# clc1 (Clathrin light chain) in Schizosaccharomyces pombe

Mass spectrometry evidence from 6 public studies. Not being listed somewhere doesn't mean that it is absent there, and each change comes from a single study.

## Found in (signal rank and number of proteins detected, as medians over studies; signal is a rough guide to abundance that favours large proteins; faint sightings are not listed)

cultured cells — rank 440 of 1800 (4 studies, 160 to 740)

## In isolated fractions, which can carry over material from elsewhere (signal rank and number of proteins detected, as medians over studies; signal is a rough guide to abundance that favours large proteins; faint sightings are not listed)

cultured cells, culture medium — rank 230 of 2800 (1 study)

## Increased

thiamine (4 h, slp1 repression) vs 0 h — fission yeast p41-nmt1:slp1 cells grown in EMM — 1.6-fold (n=4)
thiamine (5 h, slp1 repression) vs 0 h — fission yeast p41-nmt1:slp1 cells grown in EMM — 1.7-fold (n=4)
thiamine (6 h, slp1 repression) vs 0 h — fission yeast p41-nmt1:slp1 cells grown in EMM — 1.7-fold (n=4)
phosphate-free medium for 8 h vs before starvation — Schizosaccharomyces pombe whole-cell lysates — 1.3-fold
phosphate-free medium for 12 h vs before starvation — Schizosaccharomyces pombe whole-cell lysates — 1.4-fold
phosphate-free medium for 24 h vs before starvation — Schizosaccharomyces pombe whole-cell lysates — 1.8-fold

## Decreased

phosphate starvation for 12 h vs phosphate-replete medium — culture medium of Schizosaccharomyces pombe cells grown in defined synthetic medium for 12 h — 1.5-fold (n=3)